Title: Neural cell adhesion molecule 2 (NCAM2) in Homo sapiens [O15394]

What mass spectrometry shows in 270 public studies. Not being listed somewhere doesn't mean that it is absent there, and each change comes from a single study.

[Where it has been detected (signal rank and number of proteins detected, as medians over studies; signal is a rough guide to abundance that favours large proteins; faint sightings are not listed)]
premotor cortex — rank 180 of 3700 (1 study)
perirhinal cortex — rank 250 of 4900 (1 study)
CA1 region of hippocampus — rank 300 of 5300 (1 study)
cerebral cortex — rank 350 of 5500 (5 studies, 180 to 660)
entorhinal cortex — rank 330 of 4800 (1 study)
temporal cortex — rank 400 of 4800 (2 studies, 330 to 460)
cerebrospinal fluid — rank 170 of 720 (29 studies, middle half 130 to 200)
hippocampus — rank 420 of 4100 (4 studies, 300 to 530)
A673 cells — rank 530 of 6300 (1 study)
iPSC-derived cortical neurons — rank 460 of 4600 (1 study)
LNCaP AI cells — rank 570 of 6700 (1 study)
brain — rank 610 of 4500 (4 studies, 520 to 680)
prostate tumor orthograft (Homo sapiens with Mus musculus) — rank 500 of 3000 (1 study)
LNCaP cells — rank 670 of 5000 (8 studies, middle half 500 to 1200)
motor cortex — rank 520 of 3000 (1 study)
dorsolateral prefrontal cortex — rank 520 of 2800 (1 study)
meninges — rank 500 of 2400 (1 study)
prefrontal cortex — rank 410 of 1600 (3 studies, 160 to 1000)
temporal lobe — rank 630 of 3800 (1 study)
MCF7-TR cells — rank 370 of 1300 (1 study)
parietal cortex — rank 630 of 3700 (1 study)
iPSC-derived neurons — rank 880 of 6900 (3 studies, 640 to 2600)
dentate gyrus — rank 750 of 4900 (1 study)
frontal cortex — rank 650 of 3500 (6 studies, 420 to 750)
blood plasma — rank 310 of 780 (2 studies, 100 to 510)
3D bone model — rank 630 of 3300 (1 study)
occipital cortex — rank 700 of 3800 (1 study)
cerebellar cortex — rank 450 of 1500 (1 study)
cerebellum — rank 710 of 3700 (5 studies, 620 to 1400)
prostate tumor xenograft — rank 480 of 1500 (1 study)
brainstem — rank 800 of 4000 (1 study)
substantia nigra — rank 730 of 3200 (4 studies, 540 to 1000)
MCF7 and T47D cells — rank 1200 of 7400 (1 study)
white matter — rank 690 of 2600 (5 studies, 470 to 760)
midbrain organoids — rank 900 of 4400 (2 studies, 900 to 910)
olfactory bulb — rank 810 of 3000 (2 studies, 620 to 1000)
cortical organoids — rank 1100 of 4900 (3 studies, 520 to 1800)
hippocampal graft (Homo sapiens with Mus musculus) — rank 1400 of 7600 (1 study)
iPSC-derived neural cells — rank 1500 of 8300 (1 study)
T47D cells — rank 1100 of 3800 (7 studies, 760 to 1600)
amygdala — rank 730 of 1700 (1 study)
middle temporal gyrus — rank 1000 of 3200 (1 study)
high-grade glioma — rank 1200 of 4600 (1 study)
spinal cord — rank 540 of 820 (1 study)
sensorimotor cortex — rank 1100 of 3200 (1 study)
TT cells — rank 1900 of 8100 (1 study)
prostate cancer cells — rank 1600 of 5500 (2 studies, 290 to 3000)
glioblastoma — rank 1500 of 4300 (2 studies, 700 to 2200)
glioblastoma tumor — rank 1300 of 3100 (1 study)
MFM223 and MDA-MB-231 cells — rank 1900 of 6900 (1 study)
craniopharyngioma — rank 1700 of 5300 (1 study)
retinal pigment epithelium — rank 2000 of 7100 (1 study)
THP-1 cells — rank 1700 of 4800 (9 studies, middle half 1500 to 2600)
iPSC-derived midbrain dopaminergic neurons — rank 2000 of 6800 (2 studies, 340 to 3700)
pancreatic cancer cells — rank 1600 of 4000 (1 study)
differentiated neural progenitor cells — rank 2000 of 5900 (1 study)
urine — rank 1200 of 2200 (5 studies, 560 to 1500)
induced neurons — rank 2100 of 6400 (5 studies, 1400 to 4200)
temporal artery — rank 1800 of 4200 (1 study)
iPSC-derived dopaminergic neurons — rank 2700 of 8800 (1 study)
mammary xenograft tumor (Homo sapiens with Mus musculus) — rank 2600 of 8100 (1 study)
MCF-7 cells — rank 2300 of 6100 (20 studies, middle half 1700 to 2700)
Mast97 cells — rank 2700 of 8700 (1 study)
SK-N-BE(2) cells — rank 2400 of 6600 (2 studies, 2200 to 2600)
iPSC-derived neuronal cells — rank 2600 of 7600 (1 study)
medulla oblongata — rank 1600 of 2900 (1 study)
cerebral organoids — rank 2500 of 6800 (4 studies, 1300 to 4100)
BT12 cells — rank 1500 of 2400 (1 study)
HCC1937 cells — rank 2000 of 4100 (1 study)
CHME3 cells — rank 2000 of 3800 (1 study)
cholangiocytes — rank 2800 of 7500 (1 study)
SK-N-BE(2) cells (Homo sapiens with Human alphaherpesvirus 3) — rank 2500 of 5600 (1 study)
medulloblastoma — rank 3000 of 8200 (1 study)
medulloblastoma tumor — rank 3000 of 8300 (1 study)
BT-549 cells — rank 2900 of 7200 (2 studies, 2800 to 3000)
PC-3 cells — rank 2600 of 5400 (2 studies, 870 to 4200)
22Rv1 cells — rank 2700 of 6000 (4 studies, 930 to 3900)
LGG275 astrocytoma cells — rank 2600 of 5300 (1 study)
skeletal muscle — rank 2500 of 4900 (2 studies, 2500 to 2600)
choroid plexus organoids — rank 2900 of 6300 (1 study)
right atrium — rank 2800 of 5200 (1 study)
iPSC-derived astrocytes — rank 3200 of 6800 (3 studies, 2400 to 4100)
KCNR cells — rank 3700 of 8700 (1 study)
osteosarcoma cells — rank 3300 of 7100 (1 study)
iPSC-derived retinal pigment epithelium — rank 3500 of 7600 (1 study)
colon — rank 2700 of 4400 (2 studies, 980 to 4400)
THP-1 cells (Homo sapiens with Semliki Forest virus) — rank 2900 of 4900 (1 study)
brain organoids (Homo sapiens with Oropouche virus) — rank 3100 of 5200 (1 study)
Ewing sarcoma xenograft tumors (Homo sapiens with Mus musculus) — rank 3200 of 5600 (1 study)
BT-20 cells — rank 2800 of 4000 (1 study)
A2780 cells — rank 3500 of 6300 (2 studies, 2300 to 4700)
cancer cell lines — rank 3800 of 7300 (1 study)
telencephalic organoids — rank 3500 of 5900 (1 study)
MDA-MB-231 cells — rank 3700 of 6600 (2 studies, 3600 to 3900)
1BR3-hTERT cells — rank 4000 of 7400 (1 study)
KBM-7 cells — rank 4100 of 7500 (1 study)
LP-1 cells — rank 4400 of 8100 (1 study)
BT-474 cells — rank 4300 of 7700 (2 studies, 3900 to 4800)
adrenal gland — rank 4100 of 6900 (2 studies, 3600 to 4600)
AML cells — rank 3700 of 5700 (1 study)
SH-SY5Y cells — rank 4400 of 7500 (3 studies, 1800 to 4600)
osteoblasts — rank 4400 of 7100 (1 study)
U2OS cells — rank 4300 of 6700 (1 study)
MAST109 cells — rank 5000 of 8700 (1 study)
BE(2)-C cells — rank 4600 of 7400 (1 study)
heart left ventricle — rank 4400 of 6800 (2 studies, 3500 to 5300)
NB1 cells — rank 4500 of 6700 (1 study)
lung — rank 5500 of 9800 (2 studies, 4300 to 6800)
thoracic aorta — rank 4800 of 6800 (1 study)
bone marrow mesenchymal stem cells — rank 4900 of 7100 (1 study)
JJN-3 cells — rank 5700 of 8400 (1 study)

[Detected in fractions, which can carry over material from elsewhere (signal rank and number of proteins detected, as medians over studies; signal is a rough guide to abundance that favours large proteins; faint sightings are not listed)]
THP-1 cells, cell surface — rank 4 of 540 (1 study)
Ewing sarcoma xenograft tumors, plasma membrane (Homo sapiens with Mus musculus) — rank 65 of 1800 (1 study)
hippocampus, RIPA buffer extract — rank 120 of 4200 (1 study)
cerebral cortex, synaptoneurosomes — rank 150 of 5400 (1 study)
white matter, extracellular vesicles — rank 150 of 3500 (1 study)
MOLM-14 cells, extracellular vesicles — rank 140 of 2800 (1 study)
cerebrospinal fluid, bead-enriched fraction — rank 84 of 880 (1 study)
spinal cord, synaptoneurosomes — rank 250 of 5500 (1 study)
middle frontal gyrus, membranes — rank 160 of 1700 (1 study)
frontal cortex, extracellular matrix — rank 120 of 900 (1 study)
LNCaP cells, extracellular vesicles — rank 250 of 3800 (1 study)
SH-SY5Y cells, cell surface — rank 190 of 2300 (1 study)
cerebrospinal fluid, depleted of abundant proteins — rank 120 of 750 (3 studies, 73 to 160)
prefrontal cortex, large extracellular vesicles — rank 140 of 1100 (1 study)
trophectoderm stem cells, extracellular vesicles — rank 230 of 2300 (1 study)
cingulate gyrus, sarkosyl-insoluble fraction — rank 170 of 1100 (1 study)
prefrontal cortex, small extracellular vesicles — rank 120 of 440 (1 study)
pancreatic stellate cells, cell surface — rank 240 of 1800 (1 study)
angular gyrus, Sarkosyl-soluble fraction — rank 360 of 4000 (1 study)
cerebrospinal fluid, extracellular vesicles — rank 210 of 1300 (1 study)
brain, extracellular vesicles — rank 290 of 2400 (2 studies)
HFFF-TERT fibroblasts, cell surface — rank 270 of 1900 (2 studies, 230 to 310)
blood plasma, depleted of abundant proteins — rank 330 of 2600 (2 studies, 250 to 400)
brain white matter, myelin — rank 450 of 4600 (1 study)
angular gyrus, sarkosyl-insoluble fraction — rank 610 of 7500 (1 study)
blood serum, depleted of abundant proteins — rank 270 of 1100 (1 study)
Brodmann area 39 cortex, sarkosyl-insoluble fraction — rank 340 of 1200 (1 study)
ARH-77 cells, cell surface — rank 510 of 2500 (1 study)
hippocampus, lysis buffer extract — rank 700 of 4300 (1 study)
L363 cells, cell surface — rank 590 of 3000 (1 study)
iPSC-derived astrocytes, extracellular vesicles — rank 670 of 3600 (1 study)
brain, sarkosyl-insoluble fraction — rank 560 of 2500 (1 study)
appendix, lysosome-enriched fraction — rank 520 of 2100 (1 study)
MDA-MB-231 cells, culture medium — rank 620 of 3000 (1 study)
MCF7 cells, membrane and organelle fraction — rank 490 of 1800 (1 study)
T47D cells, mitochondria — rank 540 of 2100 (1 study)
iPSC-derived astrocytes, extracellular vesicles (Homo sapiens with JC polyomavirus) — rank 820 of 3600 (1 study)
neuroblastoma xenograft, plasma membrane — rank 980 of 4400 (1 study)
retina, RIPA buffer extract — rank 1000 of 4600 (1 study)
NBL-S cells, plasma membrane — rank 1100 of 4800 (1 study)
PC-3 cells, extracellular vesicles — rank 1000 of 3600 (1 study)
cerebral cortex, microvessels — rank 1700 of 6100 (1 study)

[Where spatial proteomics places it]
plasma membrane — HCC827 cells, NCI-H322 cells, SGBS preadipocytes, THP-1 cells, iNeurons

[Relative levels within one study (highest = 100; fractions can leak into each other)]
prostate cancer cell lines 100, bone cancer cell lines 91, autonomic ganglia cancer cell lines 31, soft tissue cancer cell lines 7, down to pancreas cancer cell lines 5
MCF7 cells 100, LCC2 cells 21, HCC70 cells 21, BT-549 cells 19, down to HCC1954 cells 13
T47D cells 100, MCF7 cells 31, MDA-MB-157 cells 25, HCC1419 cells 18, down to HCC38 cells 11
MDA-MB-453 cells 100, BT-549 cells 26, SUM185PE cells 16, HCC1937 cells 15, down to MDA-MB-468 cells 13
REH cells cell surface 100, RS4;11 cells cell surface 11
MM1 cells 100, MOLM-13 cells 6, KG-1a cells 1, ML-2 cells 1, down to Mono-Mac-6 cells 1
TT cells 100
fractions of trophectoderm stem cells: extracellular vesicles 100

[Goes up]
trastuzumab-resistant vs parental, in human BT-474 breast cancer cells: 4.1x
BT-549 triple-negative breast cancer cells vs non-tumorigenic MCF-10A cells, in human BT-549 breast cancer cells vs human MCF-10A breast epithelial cells: 3.7x (n=9)
day 43 vs day 0 of differentiation, in human cerebral organoids derived from stem cells: 1.5x (n=4)
day 70 vs day 0 of differentiation, in human cerebral organoids derived from stem cells: 2x (n=4)
day 120 vs day 0 of differentiation, in human cerebral organoids derived from stem cells: 2.5x (n=4)
cortical organoids (IDMA medium) vs undifferentiated iPSCs, in 10-week cortical organoids differentiated from human induced pluripotent stem cells vs human induced pluripotent stem cells (UCLiOO017-A-1 line): quantified only in IDMA organoid (n=3)
cortical organoids (BrainPhys medium) vs undifferentiated iPSCs, in 10-week cortical organoids differentiated from human induced pluripotent stem cells vs human induced pluripotent stem cells (UCLiOO017-A-1 line): quantified only in BrainPhys organoid (n=3)
14 days of differentiation (PBS) vs undifferentiated, in human neural stem cells differentiated in culture for 14 days vs human neural stem cells in culture: quantified only in PBS (n=3)
embryoid body differentiation vs undifferentiated stem cells, in embryoid bodies differentiated from human HS980 embryonic stem cells vs human HS980 embryonic stem cells: 1.7x (n=3)
replicative senescent vs proliferative, in NP-40-soluble fraction of human IMR90 lung fibroblasts: 1.6x (n=4)
replicative senescent vs proliferative, both ATP-supplemented, in NP-40-soluble fraction of human IMR90 lung fibroblasts: 1.8x (n=4)
replicative senescent vs proliferative, in total lysate of human IMR90 lung fibroblasts: 1.8x (n=4)
replicative senescent vs proliferative cells, in human IMR90 lung fibroblasts: 2.6x (n=4)
replicative senescence vs proliferative cells, in human IMR90 lung fibroblasts: 2x (n=4)
replicative senescence vs proliferative, in human IMR90 lung fibroblasts: 2x (n=4)
replicative senescence vs proliferative, both treated with 8 uM Bortezomib for 4 h, in human IMR90 lung fibroblasts: 1.8x (n=4)
Ngn2-induced neurons (18 days) vs hiPSCs, in human hiPSC-derived Ngn2-induced neurons vs human hiPSCs: 100x (n=2)
day 1 vs day 0 of neuronal differentiation, in H9 human embryonic stem cells differentiating into induced neurons by NGN2 induction: 1.9x (n=2)
day 2 vs day 0 of neuronal differentiation, in H9 human embryonic stem cells differentiating into induced neurons by NGN2 induction: 3x (n=2)
day 4 vs day 0 of neuronal differentiation, in H9 human embryonic stem cells differentiating into induced neurons by NGN2 induction: 6x (n=2)
day 6 vs day 0 of neuronal differentiation, in H9 human embryonic stem cells differentiating into induced neurons by NGN2 induction: 5.9x (n=2); this study has 4 more such comparisons
day 15 vs day 9 of differentiation, in human iPSC-derived NGN2-induced glial-free excitatory neurons (igNeurons) differentiated from iPSCs: 5.2x (n=3)
day 21 vs day 15 of differentiation, in human iPSC-derived NGN2-induced glial-free excitatory neurons (igNeurons) differentiated from iPSCs: 1.7x (n=3)
day 40 neurons vs undifferentiated iPSCs, in human iPSC-derived NGN2-induced glial-free excitatory neurons (igNeurons) differentiated from iPSCs: 61x (n=3)
day 7 of neuronal induction vs undifferentiated iPSCs, in human iPSC-derived cells carrying doxycycline-inducible NGN2, cultured feeder-free: quantified only in Day 7 neurons (n=3)
day 14 of neuronal induction vs undifferentiated iPSCs, in human iPSC-derived cells carrying doxycycline-inducible NGN2, cultured feeder-free: quantified only in Day 14 neurons (n=3)
day 7 of neuronal differentiation vs undifferentiated iPSCs, in human KOLF2.1J iPSCs differentiated into neurons in culture: 2.5x (n=5)
day 10 of neuronal differentiation vs undifferentiated iPSCs, in human KOLF2.1J iPSCs differentiated into neurons in culture: 9.5x (n=5)
day 14 of neuronal differentiation vs undifferentiated iPSCs, in human KOLF2.1J iPSCs differentiated into neurons in culture: 31x (n=5)
day 21 of neuronal differentiation vs undifferentiated iPSCs, in human KOLF2.1J iPSCs differentiated into neurons in culture: 74x (n=5)
day 28 of neuronal differentiation vs undifferentiated iPSCs, in human KOLF2.1J iPSCs differentiated into neurons in culture: 90x (n=5)
bicalutamide-resistant vs parental, in human LNCaP prostate cancer cells grown as 3D organoids in matrix: 1.6x (n=4)
apalutamide-resistant vs parental, in human LNCaP prostate cancer cells grown as 3D organoids in matrix: 1.7x (n=4)
day 15 of differentiation vs day 0, wild type, in human LUHMES cells differentiated towards neurons in culture: quantified only in WT day 15 (n=3)
co-culture with neural progenitor cells vs spheroids alone, in human MCF-7 breast cancer cells FACS-sorted from 3D spheroids: 1.4x (n=4)
tamoxifen-resistant (TAMR) vs parental, both serum-starved and unstimulated, in human MCF7 breast cancer cells: 4.3x (n=3)
long-term estrogen-deprived (LTED) cells in their own estrogen-free medium vs parental cells in normal medium, in human MCF7 breast cancer cells: 1.8x (n=3)
tamoxifen-resistant (TAMR) cells with 4-hydroxytamoxifen vs parental cells in normal medium, in human MCF7 breast cancer cells: 5.6x (n=3)
long-term estrogen deprivation vs parental regular medium, in human MCF7 breast cancer cells: 2x (n=3)
palbociclib (7 days) vs DMSO, in serum-containing medium, in human MDA-MB-231 breast cancer cells: 1.3x (n=2)
10 µM TBBPA vs DMSO (8 days), in in vitro differentiated human SGBS adipocytes: 1.7x (n=4)
retinoic acid (7 days) vs vehicle, in human SH-SY5Y neuroblastoma cells: quantified only in RA 7 d (n=3)
differentiated vs undifferentiated, wild type, in human SH-SY5Y neuroblastoma cells: 4.2x (n=3)
retinoic acid in 10% FBS for 6 days vs undifferentiated, in human SH-SY5Y neuroblastoma cells: 29x (n=3)
retinoic acid then retinoic acid plus TPA in 10% FBS for 6 days vs undifferentiated, in human SH-SY5Y neuroblastoma cells: 4.2x (n=3)
retinoic acid in 3% FBS for 6 days vs undifferentiated, in human SH-SY5Y neuroblastoma cells: 22x (n=3)
differentiation for 10 days vs undifferentiated, wild type, in human SH-SY5Y neuroblastoma cells: 15x (n=3)
day 60 vs day 40, in intact dorsal forebrain-enriched telencephalic organoids grown from human H9 embryonic stem cells: 1.8x (n=3)
CKD stage 3 vs healthy controls, in urine of adult people: 3.1x (n=6)
recipients 4 weeks after transplantation vs donors before transplantation, in urine of people in living kidney transplantation: 1.8x (n=23)
recipients 1 year after transplantation vs donors before transplantation, in urine of people in living kidney transplantation: 2.8x (n=4)

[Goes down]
PeS-9 (4 µM, 48 h) vs DMSO vehicle, in human 22Rv1 prostate cancer cells: 1.8x (n=3)
osteogenic induction for 14 days vs growth medium (day 0), control shRNA cells, in human ASC/TERT1 adipose-derived mesenchymal stem cells carrying a control shRNA vector: 6.3x (n=3)
COVID-19 patients vs healthy controls, in high-abundance-protein-depleted serum from adult humans: 1.4x (n=7)
triple-negative breast tumor vs matched adjacent non-tumor tissue, in surgically resected breast tissue from patients with triple-negative breast cancer: 1.8x (n=9)
20 µM E2 vs untreated, in human BT474 breast cancer cells: 3.4x (n=4)
subarachnoid hemorrhage vs control, in cerebrospinal fluid from human patients: 2x (n=4)
doxycycline-induced EWSR1-ERG knockdown vs untreated, in human CHLA-25 Ewing sarcoma cells with doxycycline-inducible EWSR1-ERG shRNA: 1.5x (n=3)
ATG12 knockout vs wild type, in human H9 embryonic stem cell-derived induced neurons at day 20 of differentiation: 1.3x (n=4)
TNFα and IL-1β stimulation (14 days) vs unstimulated, in small extracellular vesicles from the supernatant of human iPSC-derived astrocytes: 2.6x (n=5)
passage 0 vs day 17 of differentiation, in human induced pluripotent stem cells differentiated into keratinocytes in culture: quantified only in Day 17 (n=5)
carfilzomib-resistant vs parental, in cell surface glycoproteins captured from human L363 multiple myeloma cells: 12x (n=2)
10 nM R1881 vs ethanol vehicle, in human LNCaP cells grown in charcoal-stripped serum medium: 3.1x (n=3)
squamous cell carcinoma vs adenocarcinoma, in early-stage non-small cell lung cancer tumours: 1.4x (n=32)
large cell carcinoma vs adenocarcinoma, in early-stage non-small cell lung cancer tumours: 1.4x (n=22)
large cell neuroendocrine carcinoma vs adenocarcinoma, in early-stage non-small cell lung cancer tumours: 1.5x (n=10)
FGF2 (24 h) vs control, in human MCF-7 breast cancer cells: 1.8x (n=3)
FGF4 (24 h) vs control, in human MCF-7 breast cancer cells: 1.9x (n=3)
palbociclib (7 days) vs DMSO, in serum-free culture medium of human MDA-MB-231 breast cancer cells: 1.4x (n=3)
doxycycline-induced EWSR1-FLI1 knockdown vs untreated, in human MHH-ES-1 Ewing sarcoma cells with doxycycline-inducible EWSR1-FLI1 shRNA: 1.7x (n=3)
IFN-γ (24 h) vs no IFN-γ, both with negative control siRNA, in human NCI-H1944 lung adenocarcinoma cells: 1.4x (n=3)
12 h after enzymatic dissociation vs undissociated monolayer, in human induced pluripotent stem cell-derived retinal pigment epithelium monolayers: 2.1x (n=3)
48 h after enzymatic dissociation vs undissociated monolayer, in human induced pluripotent stem cell-derived retinal pigment epithelium monolayers: 2.6x (n=3)
10 µM TCBPS vs DMSO (4 days), in in vitro differentiated human SGBS adipocytes: 1.9x (n=4)
doxycycline-induced EWSR1-FLI1 knockdown vs untreated, in human TC-32 Ewing sarcoma cells with doxycycline-inducible EWSR1-FLI1 shRNA: 1.5x (n=3)

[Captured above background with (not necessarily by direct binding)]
furan-biotin BF with NBS oxidation vs DMSO only, in avidin pull-downs from cultured human epithelial cells surface-labelled on ice: quantified only in BF + NBS (n=3)
furan-biotin BF6 with NBS oxidation vs DMSO only, in avidin pull-downs from cultured human epithelial cells surface-labelled on ice: quantified only in BF6 + NBS (n=3)
GFP-TSPN6 pull-down vs GFP alone, in anti-GFP pull-downs from human MCF-7 cells overexpressing GFP-tagged proteins vs anti-GFP pull-downs from human MCF-7 cells overexpressing GFP: 460x (n=4)

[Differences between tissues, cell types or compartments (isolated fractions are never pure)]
extracellular vesicles vs neat plasma, in Homo sapiens blood plasma: 2.3x lower (n=2, technical repeats)
density fraction 4 (endo-lysosomal-enriched EVs) vs fraction 1 (plasma membrane-enriched EVs), in extracellular vesicles isolated by density gradient from postmortem brain tissue of individuals with Alzheimer's disease: 2x lower (n=8)
density fraction 8 vs fraction 1, in extracellular vesicles isolated by density gradient from postmortem brain tissue of individuals with Alzheimer's disease: 2.2x lower (n=5)
crus II vs lobules I-IV, in Homo sapiens: 3.2x lower (n=5, technical repeats)
isolated cerebral vessels vs bulk cortical tissue, in cortical brain tissue of healthy adult humans: 9.9x lower (n=4)
extracellular vesicles vs input CSF, in Homo sapiens cerebrospinal fluid: 2.3x lower (n=2, technical repeats)
large EVs vs small EVs, both from non-demented controls, in Homo sapiens prefrontal cortex: 2x higher (n=3, technical repeats)
extracellular vesicles vs whole cell lysate, in Homo sapiens trophectoderm stem cells: 140x higher (n=6)

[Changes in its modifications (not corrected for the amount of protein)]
S765 phosphorylation (O15394): 10% serum (10 min) vs untreated, in human cardiac myocytes (HCM) in culture: 1.6x lower (n=4)
S765 phosphorylation (O15394): tamoxifen-resistant (TAMR) vs parental, both serum-starved and unstimulated, in human MCF7 breast cancer cells: 3.2x higher (n=3)
S786 phosphorylation (O15394): 10% serum (10 min) vs untreated, in human cardiac myocytes (HCM) in culture: 4.8x higher (n=4)